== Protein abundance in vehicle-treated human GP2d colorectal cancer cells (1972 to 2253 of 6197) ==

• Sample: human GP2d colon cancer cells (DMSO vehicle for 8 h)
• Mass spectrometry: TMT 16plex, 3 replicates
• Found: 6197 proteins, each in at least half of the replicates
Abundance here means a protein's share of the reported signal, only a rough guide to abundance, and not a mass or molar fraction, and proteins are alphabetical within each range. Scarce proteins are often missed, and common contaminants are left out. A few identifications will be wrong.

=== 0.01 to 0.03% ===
• ABI1 (Abl interactor 1)
• ABLIM1 (Actin-binding LIM protein 1)
• ACAA1 (3-ketoacyl-CoA thiolase, peroxisomal)
• ACACA (Acetyl-CoA carboxylase 1)
• ACBD5 (Acyl-CoA-binding domain-containing protein 5)
• ACOT9 (Acyl-coenzyme A thioesterase 9, mitochondrial)
• ADIRF (Adipogenesis regulatory factor)
• AGO2 (Protein argonaute-2)
• AK3 (GTP:AMP phosphotransferase AK3, mitochondrial)
• ALDH1A1 (Aldehyde dehydrogenase 1A1)
• ALDH6A1 (Methylmalonate-semialdehyde/malonate-semialdehyde dehydrogenase [acylating], mitochondrial)
• ANAPC7 (Anaphase-promoting complex subunit 7)
• AP2A2 (AP-2 complex subunit alpha-2)
• APP (Amyloid-beta precursor protein)
• ARHGEF7 (Rho guanine nucleotide exchange factor 7)
• ARMC6 (Armadillo repeat-containing protein 6)
• ARPC1B (Actin-related protein 2/3 complex subunit 1B)
• ATAD1 (Outer mitochondrial transmembrane helix translocase)
• ATG16L1 (Autophagy-related protein 16-1)
• ATG3 (Ubiquitin-like-conjugating enzyme ATG3)
• ATP13A1 (Endoplasmic reticulum transmembrane helix translocase)
• ATP5PF (ATP synthase peripheral stalk subunit F6, mitochondrial)
• AVL9 (Late secretory pathway protein AVL9 homolog)
• B4GALNT2 (Beta-1,4 N-acetylgalactosaminyltransferase 2)
• BCL2L13 (Bcl-2-like protein 13)
• BLVRB (Flavin reductase (NADPH))
• BPTF (Nucleosome-remodeling factor subunit BPTF)
• BRD4 (Bromodomain-containing protein 4)
• BTF3L4 (Transcription factor BTF3 homolog 4)
• C11orf98 (Uncharacterized protein C11orf98)
• CALCOCO2 (Calcium-binding and coiled-coil domain-containing protein 2)
• CAMSAP1 (Calmodulin-regulated spectrin-associated protein 1)
• CAPN7 (Calpain-7)
• CARS2 (Probable cysteine--tRNA ligase, mitochondrial)
• CASP8 (Caspase-8)
• CCDC12 (Coiled-coil domain-containing protein 12)
• CCDC43 (Coiled-coil domain-containing protein 43)
• CCNB1 (G2/mitotic-specific cyclin-B1)
• CD9 (CD9 antigen)
• CDC23 (Cell division cycle protein 23 homolog)
• CDK7 (Cyclin-dependent kinase 7)
• CEACAM5 (Cell adhesion molecule CEACAM5)
• CEMIP (Cell migration-inducing and hyaluronan-binding protein)
• CEP55 (Centrosomal protein of 55 kDa)
• CHCHD4 (Mitochondrial intermembrane space import and assembly protein 40)
• CHTOP (Chromatin target of PRMT1 protein)
• CIRBP (Cold-inducible RNA-binding protein)
• CLASP1 (CLIP-associating protein 1)
• CLCC1 (Chloride channel CLIC-like protein 1)
• CLPTM1L (Lipid scramblase CLPTM1L)
• CMTR1 (Cap-specific mRNA (nucleoside-2'-O-)-methyltransferase 1)
• CNOT3 (CCR4-NOT transcription complex subunit 3)
• CNP (2',3'-cyclic-nucleotide 3'-phosphodiesterase)
• COG7 (Conserved oligomeric Golgi complex subunit 7)
• COL17A1 (Collagen alpha-1(XVII) chain)
• COPS6 (COP9 signalosome complex subunit 6)
• CORO7 (Coronin-7)
• COTL1 (Coactosin-like protein)
• CPNE1 (Copine-1)
• CPSF7 (Cleavage and polyadenylation specificity factor subunit 7)
• CRKL (Crk-like protein)
• CSNK2B (Casein kinase II subunit beta)
• CTSB (Cathepsin B)
• CTSC (Dipeptidyl peptidase 1)
• CWF19L1 (CWF19-like protein 1)
• CYC1 (Cytochrome c1, heme protein, mitochondrial)
• DAP3 (Small ribosomal subunit protein mS29)
• DCK (Deoxycytidine kinase)
• DDX10 (Probable ATP-dependent RNA helicase DDX10)
• DDX52 (Probable ATP-dependent RNA helicase DDX52)
• DHFR (Dihydrofolate reductase)
• DHODH (Dihydroorotate dehydrogenase (quinone), mitochondrial)
• DHRS4 (Dehydrogenase/reductase SDR family member 4)
• DHX37 (Probable ATP-dependent RNA helicase DHX37)
• DMD (Dystrophin)
• DNAAF10 (Dynein axonemal assembly factor 10)
• DNAJA3 (DnaJ homolog subfamily A member 3, mitochondrial)
• DNAJC1 (DnaJ homolog subfamily C member 1)
• DNPEP (Aspartyl aminopeptidase)
• DPEP1 (Dipeptidase 1)
• DPH5 (Diphthine methyl ester synthase)
• DYNLRB1 (Dynein light chain roadblock-type 1)
• ECT2 (Protein ECT2)
• EIF2AK4 (eIF-2-alpha kinase GCN2)
• EIF2B1 (Translation initiation factor eIF2B subunit alpha)
• EIF2B4 (Translation initiation factor eIF2B subunit delta)
• EIF2B5 (Translation initiation factor eIF2B subunit epsilon)
• EIF4E2 (Eukaryotic translation initiation factor 4E type 2)
• ELOC (Elongin-C)
• ELP1 (Elongator complex protein 1)
• ENOPH1 (Enolase-phosphatase E1)
• EXOC1 (Exocyst complex component 1)
• EXOC5 (Exocyst complex component 5)
• EXOSC7 (Exosome complex component RRP42)
• F11R (Junctional adhesion molecule A)
• FAHD1 (Oxaloacetate tautomerase FAHD1, mitochondrial)
• FAM50A (Protein FAM50A)
• FAM91A1 (Protein FAM91A1)
• FAU (Ubiquitin-like FUBI-ribosomal protein eS30 fusion protein)
• FDXR (NADPH:adrenodoxin oxidoreductase, mitochondrial)
• FOCAD (Focadhesin)
• FTH1 (Ferritin heavy chain)
• GAN (Gigaxonin)
• GATAD2B (Transcriptional repressor p66-beta)
• GEMIN4 (Gem-associated protein 4)
• GHITM (Growth hormone-inducible transmembrane protein)
• GIT1 (ARF GTPase-activating protein GIT1)
• GNAI2 (Guanine nucleotide-binding protein G(i) subunit alpha-2)
• GOLPH3 (Golgi phosphoprotein 3)
• GPATCH8 (G patch domain-containing protein 8)
• GRK2 (Beta-adrenergic receptor kinase 1)
• H1-4 (Histone H1.4)
• HAUS6 (HAUS augmin-like complex subunit 6)
• HEATR5B (HEAT repeat-containing protein 5B)
• HELLS (Lymphoid-specific helicase)
• HGS (Hepatocyte growth factor-regulated tyrosine kinase substrate)
• HINT1 (Adenosine 5'-monophosphoramidase HINT1)
• HIP1R (Huntingtin-interacting protein 1-related protein)
• HMCES (Abasic site processing protein HMCES)
• HMGN1 (Non-histone chromosomal protein HMG-14)
• IGBP1 (Immunoglobulin-binding protein 1)
• INSR (Insulin receptor)
• IRF2BP1 (Interferon regulatory factor 2-binding protein 1)
• IRF6 (Interferon regulatory factor 6)
• IVNS1ABP (Influenza virus NS1A-binding protein)
• IWS1 (Protein IWS1 homolog)
• KDM1A (Lysine-specific histone demethylase 1A)
• LARP4B (La-related protein 4B)
• LEMD3 (Inner nuclear membrane protein Man1)
• LYPLA1 (Acyl-protein thioesterase 1)
• LZIC (Protein LZIC)
• MAN2B1 (Lysosomal alpha-mannosidase)
• MAOA (Amine oxidase [flavin-containing] A)
• MAP2K4 (Dual specificity mitogen-activated protein kinase kinase 4)
• MAP7D2 (MAP7 domain-containing protein 2)
• MAPK14 (Mitogen-activated protein kinase 14)
• MAPKAPK3 (MAP kinase-activated protein kinase 3)
• MARCKSL1 (MARCKS-related protein)
• MBD3 (Methyl-CpG-binding domain protein 3)
• MED1 (Mediator of RNA polymerase II transcription subunit 1)
• METTL13 (eEF1A lysine and N-terminal methyltransferase)
• MGST1 (Microsomal glutathione S-transferase 1)
• MICU1 (Calcium uptake protein 1, mitochondrial)
• MPST (3-mercaptopyruvate sulfurtransferase)
• MRPL12 (Large ribosomal subunit protein bL12m)
• MRPL21 (Large ribosomal subunit protein bL21m)
• MRPL3 (Large ribosomal subunit protein uL3m)
• MRPL45 (Large ribosomal subunit protein mL45)
• MRPL49 (Large ribosomal subunit protein mL49)
• MRPL50 (Large ribosomal subunit protein mL50)
• MRPS23 (Small ribosomal subunit protein mS23)
• MRPS25 (Small ribosomal subunit protein mS25)
• MRPS6 (Small ribosomal subunit protein bS6m)
• MTA1 (Metastasis-associated protein MTA1)
• MTPN (Myotrophin)
• MUC13 (Mucin-13)
• MYO9B (Unconventional myosin-IXb)
• NCAPD3 (Condensin-2 complex subunit D3)
• NCKIPSD (NCK-interacting protein with SH3 domain)
• NDUFB9 (NADH dehydrogenase [ubiquinone] 1 beta subcomplex subunit 9)
• NFU1 (NFU1 iron-sulfur cluster scaffold homolog, mitochondrial)
• NOL7 (U3 small nucleolar RNA-associated protein NOL7)
• NOP9 (Nucleolar protein 9)
• NOS3 (Nitric oxide synthase 3)
• NUBP2 (Cytosolic Fe-S cluster assembly factor NUBP2)
• NUDCD3 (NudC domain-containing protein 3)
• OGFR (Opioid growth factor receptor)
• OXSR1 (Serine/threonine-protein kinase OSR1)
• P4HA2 (Prolyl 4-hydroxylase subunit alpha-2)
• PAFAH1B3 (Platelet-activating factor acetylhydrolase IB subunit alpha1)
• PATJ (InaD-like protein)
• PCBD1 (Pterin-4-alpha-carbinolamine dehydratase)
• PCCA (Propionyl-CoA carboxylase alpha chain, mitochondrial)
• PDK1 ([Pyruvate dehydrogenase (acetyl-transferring)] kinase isozyme 1, mitochondrial)
• PDPR (Pyruvate dehydrogenase phosphatase regulatory subunit, mitochondrial)
• PELO (Protein pelota homolog)
• PELP1 (Proline-, glutamic acid- and leucine-rich protein 1)
• PFDN1 (Prefoldin subunit 1)
• PHF3 (PHD finger protein 3)
• PIK3C3 (Phosphatidylinositol 3-kinase catalytic subunit type 3)
• PLRG1 (Pleiotropic regulator 1)
• PMVK (Phosphomevalonate kinase)
• PNO1 (RNA-binding protein PNO1)
• POLA1 (DNA polymerase alpha catalytic subunit)
• POLD3 (DNA polymerase delta subunit 3)
• POLDIP3 (Polymerase delta-interacting protein 3)
• POLR2H (DNA-directed RNA polymerases I, II, and III subunit RPABC3)
• POP1 (Ribonucleases P/MRP protein subunit POP1)
• PPAN (Suppressor of SWI4 1 homolog)
• PPFIA1 (Liprin-alpha-1)
• PPIL3 (Peptidyl-prolyl cis-trans isomerase-like 3)
• PPP1R13L (RelA-associated inhibitor)
• PPP3CA (Protein phosphatase 3 catalytic subunit alpha)
• PPP4R1 (Serine/threonine-protein phosphatase 4 regulatory subunit 1)
• PQBP1 (Polyglutamine-binding protein 1)
• PRC1 (Protein regulator of cytokinesis 1)
• PRCP (Lysosomal Pro-X carboxypeptidase)
• PRKAG1 (5'-AMP-activated protein kinase subunit gamma-1)
• PRPF39 (Pre-mRNA-processing factor 39)
• PRPSAP1 (Phosphoribosyl pyrophosphate synthase-associated protein 1)
• PSMD10 (26S proteasome non-ATPase regulatory subunit 10)
• PSMG2 (Proteasome assembly chaperone 2)
• PTBP3 (Polypyrimidine tract-binding protein 3)
• PWP1 (Periodic tryptophan protein 1 homolog)
• QNG1 (Queuosine 5'-phosphate N-glycosylase/hydrolase)
• QSOX2 (Sulfhydryl oxidase 2)
• RABEP1 (Rab GTPase-binding effector protein 1)
• RACGAP1 (Rac GTPase-activating protein 1)
• RAE1 (mRNA export factor RAE1)
• RAPGEF6 (Rap guanine nucleotide exchange factor 6)
• RBBP7 (Histone-binding protein RBBP7)
• RBM17 (Splicing factor 45)
• REEP5 (Receptor expression-enhancing protein 5)
• RIOK1 (Serine/threonine-protein kinase RIO1)
• RPF2 (Ribosome production factor 2 homolog)
• RPS20 (Small ribosomal subunit protein uS10)
• RPS28 (Small ribosomal subunit protein eS28)
• RPS6KA4 (Ribosomal protein S6 kinase alpha-4)
• RPUSD2 (Pseudouridylate synthase RPUSD2)
• RWDD1 (RWD domain-containing protein 1)
• S100A13 (Protein S100-A13)
• S100A16 (Protein S100-A16)
• SARS2 (Serine--tRNA ligase, mitochondrial)
• SCAF11 (Protein SCAF11)
• SCAMP3 (Secretory carrier-associated membrane protein 3)
• SCYL2 (SCY1-like protein 2)
• SDC1 (Syndecan-1)
• SDF2L1 (Stromal cell-derived factor 2-like protein 1)
• SEC24A (Protein transport protein Sec24A)
• SEH1L (Nucleoporin SEH1)
• SF3A2 (Splicing factor 3A subunit 2)
• SH3BGRL2 (SH3 domain-binding glutamic acid-rich-like protein 2)
• SH3BGRL3 (SH3 domain-binding glutamic acid-rich-like protein 3)
• SH3GL1 (Endophilin-A2)
• SKIC8 (Superkiller complex protein 8)
• SLC25A10 (Mitochondrial dicarboxylate carrier)
• SLC39A14 (Metal cation symporter ZIP14)
• SMAP (Small acidic protein)
• SMARCD2 (SWI/SNF-related matrix-associated actin-dependent regulator of chromatin subfamily D member 2)
• SMPD4 (Sphingomyelin phosphodiesterase 4)
• SNRPB/SNRPN (Small nuclear ribonucleoprotein-associated proteins B and B')
• SNRPC (U1 small nuclear ribonucleoprotein C)
• SNRPD3 (Small nuclear ribonucleoprotein Sm D3)
• SNRPF (Small nuclear ribonucleoprotein F)
• SREBF1 (Sterol regulatory element-binding protein 1)
• SREK1 (Splicing regulatory glutamine/lysine-rich protein 1)
• SRSF2 (Serine/arginine-rich splicing factor 2)
• STK38L (Serine/threonine-protein kinase 38-like)
• STMN1 (Stathmin)
• STX3 (Syntaxin-3)
• SURF4 (Surfeit locus protein 4)
• SYPL1 (Synaptophysin-like protein 1)
• TACC3 (Transforming acidic coiled-coil-containing protein 3)
• TBC1D10B (TBC1 domain family member 10B)
• TBCB (Tubulin-folding cofactor B)
• TFB1M (Dimethyladenosine transferase 1, mitochondrial)
• THBS1 (Thrombospondin-1)
• THOC3 (THO complex subunit 3)
• TIAL1 (Nucleolysin TIAR)
• TIMM50 (Mitochondrial import inner membrane translocase subunit TIM50)
• TLE3 (Transducin-like enhancer protein 3)
• TMF1 (TATA element modulatory factor)
• TMX2 (Thioredoxin-related transmembrane protein 2)
• TOMM22 (Mitochondrial import receptor subunit TOM22 homolog)
• TRAF2 (TNF receptor-associated factor 2)
• TRIP13 (Pachytene checkpoint protein 2 homolog)
• TRIR (Telomerase RNA component interacting RNase)
• UAP1L1 (UDP-N-acetylhexosamine pyrophosphorylase-like protein 1)
• UGT2B17/UGT2B15 (UDP-glucuronosyltransferase 2B17)
• USP4 (Ubiquitin carboxyl-terminal hydrolase 4)
• VAMP3 (Vesicle-associated membrane protein 3)
• VAV2 (Guanine nucleotide exchange factor VAV2)
• VIRMA (Protein virilizer homolog)
• VPS13A (Intermembrane lipid transfer protein VPS13A)
• VPS33B (Vacuolar protein sorting-associated protein 33B)
• VTA1 (Vacuolar protein sorting-associated protein VTA1 homolog)
• WASF2 (Actin-binding protein WASF2)
• WDR82 (WD repeat-containing protein 82)
• XPNPEP3 (Xaa-Pro aminopeptidase 3)
• ZNF207 (BUB3-interacting and GLEBS motif-containing protein ZNF207)
• ZPR1 (Zinc finger protein ZPR1)
• ZYX (Zyxin)